## COL1A2, Collagen alpha-2(I) chain, Homo sapiens (entries 1 to 262 of 786)

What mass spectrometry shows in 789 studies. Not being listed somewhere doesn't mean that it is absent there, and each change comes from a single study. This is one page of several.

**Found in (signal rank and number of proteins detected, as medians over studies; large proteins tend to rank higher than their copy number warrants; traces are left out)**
- skull bone marrow [no. 1 of 4300 (1 study)]
- skull [no. 1 of 4200 (2 studies)]
- pancreatic stroma [no. 1 of 2000 (1 study)]
- 3D bone model [no. 2 of 3300 (1 study)]
- olfactory mucosa [no. 2 of 3300 (1 study)]
- exocrine pancreas parenchyma [no. 2 of 2500 (1 study)]
- thoracic aorta [no. 4 of 6800 (1 study)]
- intracranial artery [no. 1 of 420 (1 study)]
- fibroblastic foci [no. 2 of 2000 (2 studies, 2 to 3)]
- breast lobules [no. 2 of 900 (1 study)]
- jaw bone [no. 1 of 190 (1 study)]
- dentin [no. 1 of 120 (1 study)]
- vertebral bone [no. 2 of 360 (1 study)]
- mature scar [no. 5 of 1400 (1 study)]
- small airway [no. 7 of 2600 (1 study)]
- alveoli [no. 7 of 1400 (1 study)]
- trigeminal ganglion [no. 9 of 2300 (1 study)]
- cardiac organoids [no. 12 of 3900 (1 study)]
- Burkitt lymphoma tumor [no. 14 of 4900 (1 study)]
- pancreatic tumor stroma [no. 9 of 1900 (1 study)]
- nucleus pulposus [no. 6 of 830 (1 study)]
- lung alveoli [no. 9 of 1700 (1 study)]
- NP/inner annulus fibrosus [no. 7 of 990 (1 study)]
- ovarian carcinoma [no. 15 of 4400 (1 study)]
- outer annulus fibrosus [no. 9 of 1500 (1 study)]
- subcutaneous adipose tissue [no. 15 of 3900 (3 studies, 12 to 48)]
- mesangial cells [no. 21 of 6800 (1 study)]
- melanoma [no. 20 of 6100 (2 studies, 18 to 22)]
- epithelium overlying fibroblastic foci [no. 13 of 2500 (1 study)]
- liver metastasis [no. 22 of 7000 (1 study)]
- tooth dentine [no. 3 of 120 (1 study)]
- HFFF2 cells [no. 25 of 6700 (1 study)]
- midbrain organoids [no. 25 of 6300 (1 study)]
- chorionic villus [no. 9 of 680 (1 study)]
- metastatic pancreatic ductal adenocarcinoma tumor [no. 30 of 7000 (1 study)]
- vertebra bone marrow [no. 28 of 5400 (1 study)]
- tumor [no. 30 of 6200 (1 study)]
- skin [no. 16 of 1900 (14 studies, middle half 10 to 32)]
- inner annulus fibrosus [no. 12 of 970 (1 study)]
- peritoneum [no. 7 of 320 (1 study)]
- choroid plexus organoids [no. 32 of 6300 (1 study)]
- gingiva [no. 16 of 1400 (1 study)]
- muscle-tendon tissue [no. 25 of 3000 (1 study)]
- urinary bladder [no. 26 of 3100 (2 studies, 22 to 29)]
- 1BR3-hTERT cells [no. 41 of 7400 (1 study)]
- thyroid gland [no. 31 of 4000 (3 studies, 12 to 62)]
- gastric tumor stroma [no. 20 of 1500 (1 study)]
- spleen [no. 29 of 3200 (1 study)]
- pelvis bone marrow [no. 38 of 5500 (1 study)]
- breast [no. 26 of 2300 (6 studies, 2 to 340)]
- right atrial appendage [no. 34 of 3900 (1 study)]
- oral squamous cell carcinoma [no. 37 of 4600 (1 study)]
- fibroblasts (Homo sapiens with Murine respirovirus) [no. 50 of 7300 (1 study)]
- iPSC-derived skeletal muscle cells [no. 20 of 1200 (1 study)]
- visceral adipose tissue [no. 30 of 2400 (2 studies, 17 to 42)]
- cardiac microtissue [no. 35 of 3300 (1 study)]
- exocrine pancreas [no. 50 of 6700 (1 study)]
- lentoid bodies [no. 58 of 8700 (1 study)]
- dermis [no. 30 of 2300 (3 studies, 2 to 230)]
- medulloblastoma tumor [no. 59 of 8300 (1 study)]
- bone marrow-derived mesenchymal stromal cells [no. 17 of 650 (1 study)]
- breast tumor [no. 38 of 3100 (8 studies, middle half 27 to 53)]
- vertebral bone marrow [no. 19 of 760 (1 study)]
- honeycomb cyst airway [no. 41 of 3500 (1 study)]
- colorectal adenoma [no. 50 of 5200 (2 studies, 27 to 73)]
- amnion [no. 32 of 2100 (1 study)]
- nasal mucosa [no. 36 of 2400 (2 studies, 23 to 50)]
- pancreatic tumor [no. 54 of 5100 (4 studies, 18 to 120)]
- mammary gland [no. 24 of 950 (1 study)]
- uterine fluid [no. 42 of 2400 (1 study)]
- medulloblastoma [no. 75 of 7700 (2 studies, 51 to 99)]
- NCH82 cells [no. 44 of 2600 (1 study)]
- head and neck squamous cell carcinoma tumor [no. 85 of 9200 (1 study)]
- pancreatic neuroendocrine neoplasm [no. 76 of 7000 (1 study)]
- synovial membrane [no. 76 of 7000 (1 study)]
- heart [no. 55 of 3500 (4 studies, 3 to 78)]
- gastric tumor tissue immune cells [no. 39 of 1600 (1 study)]
- Tig120 fibroblasts [no. 57 of 3500 (1 study)]
- lymph [no. 16 of 250 (1 study)]
- ovarian tumor [no. 87 of 7300 (3 studies, 74 to 1000)]
- palmar fascia [no. 13 of 160 (1 study)]
- cortex-derived Silk-Ovarioids [no. 26 of 580 (1 study)]
- Hs68 cells [no. 37 of 1200 (1 study)]
- medulla-derived Silk-Ovarioids [no. 27 of 580 (1 study)]
- bone marrow mesenchymal stromal cells [no. 78 of 4800 (2 studies, 75 to 82)]
- colon [no. 61 of 2700 (11 studies, middle half 20 to 250)]
- bone marrow stromal stem cells [no. 72 of 3700 (1 study)]
- melanoma tumor [no. 63 of 2700 (1 study)]
- terminal ileum [no. 48 of 1500 (1 study)]
- placental villi [no. 72 of 3200 (1 study)]
- Hs 578T cells [no. 96 of 5600 (2 studies, 80 to 110)]
- HFFF-TERT fibroblasts [no. 110 of 6900 (2 studies, 35 to 180)]
- sonicate fluid [no. 56 of 1900 (2 studies, 43 to 68)]
- inner foreskin [no. 32 of 580 (1 study)]
- aortic smooth muscle cells [no. 99 of 5300 (1 study)]
- lung tumor [no. 94 of 4700 (5 studies, 9 to 2200)]
- femoral artery [no. 83 of 3600 (1 study)]
- lung airway cells [no. 53 of 1500 (1 study)]
- pancreatic tumor epithelium [no. 78 of 3200 (1 study)]
- hepatic stellate cells [no. 110 of 6400 (1 study)]
- PEO1 cells [no. 110 of 6300 (1 study)]
- MRC-5 cells (Homo sapiens with Simian adenovirus Y25 with Severe acute respiratory syndrome coronavirus 2) [no. 110 of 5900 (1 study)]
- placental villi (Homo sapiens with Zika virus) [no. 82 of 3200 (1 study)]
- proximal colon [no. 57 of 1600 (1 study)]
- decidua [no. 63 of 1900 (1 study)]
- dental calculus (microbial community with Homo sapiens) [no. 14 of 86 (4 studies, 3 to 47)]
- outer foreskin [no. 36 of 600 (1 study)]
- SGBS preadipocytes [no. 75 of 2600 (1 study)]
- colon submucosa/wall [no. 82 of 3000 (1 study)]
- ovary [no. 92 of 3600 (2 studies, 13 to 170)]
- dental pulp stem cells [no. 100 of 4400 (1 study)]
- temporal artery [no. 100 of 4200 (1 study)]
- hTERT-BJ-5ta fibroblasts [no. 76 of 2300 (1 study)]
- cerebral arteries [no. 33 of 430 (1 study)]
- oral squamous cell carcinoma tissue [no. 66 of 1700 (1 study)]
- mesenchymal stem cells [no. 110 of 4800 (4 studies, 76 to 280)]
- distal colon [no. 66 of 1600 (1 study)]
- cytotrophoblast progenitor cells [no. 96 of 2900 (1 study)]
- skin dermal-epidermal junction [no. 54 of 920 (1 study)]
- fibroblasts [no. 140 of 5700 (6 studies, 50 to 380)]
- coronary artery smooth muscle cells [no. 110 of 3600 (2 studies, 93 to 130)]
- aortic valve [no. 120 of 3800 (1 study)]
- colon goblet cells [no. 160 of 6800 (1 study)]
- myoblasts (Homo sapiens with Zika virus) [no. 110 of 3300 (1 study)]
- left ventricle myocardium [no. 100 of 2800 (1 study)]
- olfactory neuroepithelial cells [no. 110 of 2900 (1 study)]
- uterosacral ligament [no. 59 of 870 (1 study)]
- adipose-derived stem cells [no. 120 of 3100 (1 study)]
- intestine [no. 98 of 2200 (1 study)]
- interventricular septum [no. 160 of 5400 (1 study)]
- amniotic fluid cells [no. 96 of 1800 (3 studies, 42 to 1800)]
- skin fibroblasts [no. 140 of 3900 (10 studies, middle half 120 to 230)]
- alveolar type 2 epithelial cells [no. 120 of 2600 (1 study)]
- kidney tubulointerstitium [no. 190 of 6800 (1 study)]
- sural nerve [no. 72 of 920 (1 study)]
- BJ-5ta cells [no. 190 of 6400 (1 study)]
- prostate [no. 120 of 2500 (5 studies, 26 to 400)]
- osteoblasts [no. 220 of 7100 (1 study)]
- coronary artery [no. 78 of 880 (1 study)]
- anterior lens capsule [no. 200 of 5500 (1 study)]
- dermal fibroblasts [no. 200 of 5300 (10 studies, middle half 130 to 270)]
- kidney organoids [no. 170 of 3800 (2 studies, 89 to 250)]
- kidney tubular epithelial cells [no. 260 of 9200 (1 study)]
- osteosarcoma cells [no. 240 of 7100 (1 study)]
- annulus fibrosus [no. 28 of 100 (1 study)]
- dental calculus [no. 18 of 40 (3 studies, 14 to 20)]
- bone marrow mesenchymal progenitor cells [no. 170 of 3500 (1 study)]
- OVCAR-3 cells [no. 250 of 7300 (1 study)]
- mitral valve [no. 130 of 1900 (2 studies, 55 to 200)]
- HFFF-TERT fibroblasts (Homo sapiens with Vaccinia virus) [no. 260 of 6900 (2 studies, 62 to 450)]
- MRC-5 cells [no. 190 of 3500 (3 studies, 140 to 1800)]
- OV231 cells [no. 270 of 7200 (1 study)]
- astrocytes (Homo sapiens with Human immunodeficiency virus 1 with Severe acute respiratory syndrome coronavirus 2) [no. 240 of 5600 (1 study)]
- duodenum [no. 120 of 1300 (2 studies, 47 to 190)]
- bone marrow stromal cells [no. 170 of 2800 (2 studies, 70 to 270)]
- kidney tubules [no. 230 of 5000 (1 study)]
- embryoid bodies [no. 220 of 4700 (1 study)]
- metastatic tumor [no. 150 of 2100 (1 study)]
- pancreatic islets [no. 260 of 5800 (2 studies, 73 to 450)]
- adrenal gland [no. 270 of 6300 (3 studies, 2 to 1300)]
- lung fibroblasts on scaffold [no. 68 of 390 (1 study)]
- perirhinal cortex [no. 250 of 4900 (1 study)]
- skeletal muscle myotubes [no. 210 of 3400 (2 studies, 80 to 340)]
- cartilage chondrocytes [no. 200 of 3100 (1 study)]
- abdominal aorta [no. 90 of 600 (1 study)]
- synovial fibroblasts [no. 230 of 4100 (2 studies, 63 to 410)]
- epiretinal membrane [no. 120 of 1200 (1 study)]
- lung [no. 200 of 2900 (10 studies, middle half 26 to 690)]
- pleura [no. 280 of 5500 (1 study)]
- bone marrow mesenchymal stem cells [no. 240 of 4000 (3 studies, 130 to 430)]
- pancreatic stellate cells [no. 120 of 1000 (1 study)]
- umbilical artery [no. 88 of 500 (1 study)]
- astrocytes (Homo sapiens with Severe acute respiratory syndrome coronavirus 2) [no. 300 of 5600 (1 study)]
- appendix [no. 180 of 2000 (1 study)]
- foreskin fibroblasts [no. 220 of 3000 (3 studies, 17 to 530)]
- lung adenocarcinoma [no. 280 of 4800 (2 studies, 51 to 510)]
- OV81.2 cells [no. 360 of 7200 (1 study)]
- thyroid [no. 190 of 1900 (3 studies, 100 to 1400)]
- meninges [no. 230 of 2800 (2 studies, 1 to 460)]
- meibomian gland carcinoma cells [no. 270 of 3800 (1 study)]
- articular cartilage superficial zone [no. 50 of 120 (1 study)]
- pelvis [no. 340 of 5400 (1 study)]
- HFF-1 cells (Homo sapiens with Monkeypox virus) [no. 260 of 3000 (1 study)]
- chorionic villi [no. 160 of 1100 (2 studies, 14 to 310)]
- pancreatic β-like cell spheroids [no. 230 of 2400 (1 study)]
- cardiac fibroblasts [no. 270 of 3200 (2 studies, 250 to 290)]
- type 2 skeletal muscle fibers [no. 210 of 1900 (1 study)]
- glomeruli [no. 310 of 3800 (2 studies, 160 to 450)]
- brain [no. 360 of 5100 (3 studies, 170 to 860)]
- articular cartilage [no. 130 of 630 (3 studies, 14 to 130)]
- articular cartilage middle zone [no. 53 of 110 (1 study)]
- intervertebral disc [no. 140 of 750 (2 studies, 4 to 280)]
- ileal surface epithelium [no. 170 of 1100 (1 study)]
- ascending colon [no. 250 of 2300 (1 study)]
- esophageal epithelium [no. 270 of 2500 (1 study)]
- myocardium [no. 290 of 2800 (1 study)]
- heart left ventricle [no. 400 of 5500 (3 studies, 120 to 1600)]
- glioblastoma [no. 310 of 3200 (7 studies, 120 to 3600)]
- hippocampal graft (Homo sapiens with Mus musculus) [no. 480 of 7600 (1 study)]
- gingival fibroblasts (Homo sapiens with Human alphaherpesvirus 1) [no. 410 of 5200 (1 study)]
- iPSC-derived myoblasts [no. 430 of 5700 (1 study)]
- WI-38 cells [no. 290 of 2500 (1 study)]
- synovial fluid [no. 100 of 310 (1 study)]
- cartilage [no. 140 of 620 (1 study)]
- brainstem [no. 370 of 4000 (1 study)]
- liver spheroids [no. 450 of 5900 (1 study)]
- CA1 region of hippocampus [no. 440 of 5300 (1 study)]
- testicular peritubular cells [no. 310 of 2600 (2 studies, 230 to 380)]
- peripheral nerve [no. 130 of 450 (1 study)]
- occipital artery [no. 400 of 4200 (1 study)]
- articular cartilage deep zone [no. 62 of 99 (1 study)]
- ileum [no. 370 of 3500 (1 study)]
- gastric tumor tissue [no. 250 of 1500 (1 study)]
- HFF-1 cells [no. 450 of 4700 (4 studies, 66 to 1900)]
- myoblasts [no. 340 of 2700 (2 studies, 120 to 550)]
- dermal interstitial fluid [no. 240 of 1300 (1 study)]
- pancreas [no. 340 of 2600 (7 studies, 3 to 780)]
- vertebra [no. 510 of 5700 (1 study)]
- left ventricle [no. 490 of 5000 (5 studies, 84 to 1800)]
- articular chondrocytes [no. 430 of 4000 (2 studies, 250 to 620)]
- kidney [no. 350 of 2500 (9 studies, middle half 200 to 550)]
- skeletal muscle [no. 320 of 2200 (15 studies, middle half 120 to 480)]
- HPNE cells [no. 500 of 4900 (1 study)]
- dental pulp [no. 210 of 870 (1 study)]
- cancer-associated fibroblasts [no. 580 of 6700 (2 studies, 40 to 1100)]
- left atrial appendage [no. 330 of 2200 (1 study)]
- tubulointerstitium [no. 260 of 1300 (1 study)]
- DKFZ-BT40 cells [no. 570 of 5600 (1 study)]
- type 1 skeletal muscle fibers [no. 330 of 1900 (1 study)]
- iris [no. 400 of 2800 (1 study)]
- valve interstitial cells [no. 660 of 7600 (1 study)]
- placenta [no. 300 of 1500 (2 studies, 120 to 470)]
- lymph node [no. 350 of 2000 (1 study)]
- carotid atherosclerotic plaque [no. 430 of 3000 (2 studies, 33 to 830)]
- craniopharyngioma [no. 470 of 3600 (1 study)]
- TIG-3 cells [no. 650 of 6700 (1 study)]
- thrombus [no. 380 of 2300 (1 study)]
- seroma fluid [no. 120 of 210 (1 study)]
- infrarenal aorta [no. 390 of 2300 (1 study)]
- BT40 cells [no. 550 of 4600 (1 study)]
- HFF cells infected with parasites (Toxoplasma gondii with Homo sapiens) [no. 520 of 4000 (1 study)]
- cord blood plasma [no. 100 of 150 (1 study)]
- lymph node perfusate [no. 320 of 1500 (1 study)]
- hippocampus [no. 530 of 4200 (3 studies, 290 to 2000)]
- IMR-90 cells [no. 720 of 7500 (1 study)]
- cerebral organoids [no. 660 of 6100 (5 studies, 160 to 2800)]
- testis [no. 530 of 3900 (2 studies, 22 to 1000)]
- bile [no. 390 of 2000 (2 studies, 160 to 610)]
- cerebrospinal fluid [no. 240 of 760 (26 studies, middle half 200 to 300)]
- follicular fluid [no. 280 of 980 (1 study)]
- arterial media [no. 240 of 670 (1 study)]
- glomerulus [no. 400 of 1800 (5 studies, 10 to 790)]
- cultured adipocytes [no. 750 of 6000 (1 study)]
- meningioma [no. 320 of 1100 (3 studies, 300 to 400)]
- liver endothelial cells [no. 900 of 8400 (1 study)]
- wound fluid [no. 280 of 750 (1 study)]
- stem cell-derived cardiomyocyte aggregates [no. 640 of 4000 (1 study)]
- hair shaft [no. 210 of 440 (1 study)]
- CD4+CCR6+ T cells [no. 730 of 5000 (1 study)]
- astrocytes [no. 720 of 4800 (2 studies, 490 to 940)]
- skeletal muscle fibers [no. 500 of 2300 (4 studies, 130 to 1400)]
- myospheres [no. 520 of 2500 (1 study)]